Homo sapiens EGLN2 Prolyl hydroxylase EGLN2

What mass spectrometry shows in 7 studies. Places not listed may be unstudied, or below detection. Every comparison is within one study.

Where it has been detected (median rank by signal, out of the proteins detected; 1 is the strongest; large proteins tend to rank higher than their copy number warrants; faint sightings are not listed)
- SU.86.86 cells; no. 4500 of 7900 (1 study)

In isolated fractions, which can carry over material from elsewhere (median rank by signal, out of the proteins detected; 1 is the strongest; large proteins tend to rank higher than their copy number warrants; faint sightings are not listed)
- MDA-MB-231 cells, mitochondria; no. 75 of 2100 (1 study)
- MCF-12F cells, mitochondria; no. 220 of 2100 (1 study)

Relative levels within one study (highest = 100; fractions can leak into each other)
- Jurkat cells 100, A3 cells 95, REH cells 70, RCH-ACV cells 69, down to 380 cells 28

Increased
- human HEK293T cells; MLN4924 (2 µM, 24 h) vs DMSO: 2.4× (n=3)

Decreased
- human IMR90 lung fibroblasts; replicative senescence vs proliferative, both treated with 8 uM Bortezomib for 4 h: 1.7× (n=4)
- human induced pluripotent stem cells 201B7 vs human dermal fibroblasts HDF1388 in culture; iPSC 201B7 vs parental dermal fibroblasts: quantified only in Fibroblasts (n=3)

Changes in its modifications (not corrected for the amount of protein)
- S130 phosphorylation (Q96KS0): human BL-2 Burkitt lymphoma cells; 30 min anti-IgM stimulation vs unstimulated, both with DMSO solvent: 1.5× lower (n=2)